**catB (Catalase B) in Aspergillus fumigatus [Q92405]**

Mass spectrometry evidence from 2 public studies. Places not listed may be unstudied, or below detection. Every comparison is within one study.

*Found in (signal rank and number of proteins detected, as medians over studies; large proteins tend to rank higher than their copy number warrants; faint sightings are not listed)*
* mycelium	no. 290 of 1300 (1 study)

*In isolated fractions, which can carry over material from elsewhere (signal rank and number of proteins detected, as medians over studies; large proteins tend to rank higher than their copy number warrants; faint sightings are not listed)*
* conidia, cell surface	no. 36 of 230 (1 study)

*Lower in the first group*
* tebuconazole (0.5 µg/mL, 24 h) vs untreated — mycelium of Aspergillus fumigatus ATCC 40014 grown in YPD broth — 1.8× (n=3)